# cox5 (Cytochrome c oxidase polypeptide 5, mitochondrial), Schizosaccharomyces pombe [O74988]

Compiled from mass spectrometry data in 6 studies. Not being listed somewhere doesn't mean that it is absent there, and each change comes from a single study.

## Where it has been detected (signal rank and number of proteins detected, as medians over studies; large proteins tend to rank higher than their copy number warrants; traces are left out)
cultured cells | #660 of 1800 (4 studies, 560 to 810)

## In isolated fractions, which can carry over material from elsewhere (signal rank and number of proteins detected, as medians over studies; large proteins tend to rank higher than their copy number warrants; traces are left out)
cultured cells, culture medium | #340 of 2800 (1 study)

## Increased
Schizosaccharomyces pombe whole-cell lysates; phosphate-free medium for 8 h vs before starvation: 1.6×
Schizosaccharomyces pombe whole-cell lysates; phosphate-free medium for 12 h vs before starvation: 2×
Schizosaccharomyces pombe whole-cell lysates; phosphate-free medium for 24 h vs before starvation: 2.9×

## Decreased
culture medium of Schizosaccharomyces pombe cells grown in defined synthetic medium for 12 h; phosphate starvation for 12 h vs phosphate-replete medium: 1.8× (n=3)